## Ras-related protein Rab-18 (RAB18) in Gallus gallus [Q5ZLG1]

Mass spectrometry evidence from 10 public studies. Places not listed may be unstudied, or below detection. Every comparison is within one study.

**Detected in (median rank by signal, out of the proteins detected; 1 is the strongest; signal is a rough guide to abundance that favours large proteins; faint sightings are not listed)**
  brain; rank 680 of 6300 (1 study)
  DF-1 cells (Gallus gallus with Infectious bursal disease virus); rank 670 of 2900 (1 study)
  embryonic fibroblasts; rank 630 of 2300 (1 study)
  bursa of Fabricius (Gallus gallus with Reticuloendotheliosis virus); rank 1200 of 5600 (1 study)
  midbrain; rank 1400 of 5800 (1 study)
  DF-1 cells; rank 970 of 2800 (1 study)
  DT40 cells; rank 1500 of 5100 (2 studies, 1400 to 1600)
  liver; rank 1700 of 5300 (1 study)
  upper beak epithelium; rank 950 of 1500 (1 study)

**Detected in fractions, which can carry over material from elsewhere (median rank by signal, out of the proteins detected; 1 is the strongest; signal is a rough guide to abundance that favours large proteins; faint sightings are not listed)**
  pectoralis major muscle, sarcoplasmic reticulum; rank 440 of 1700 (1 study)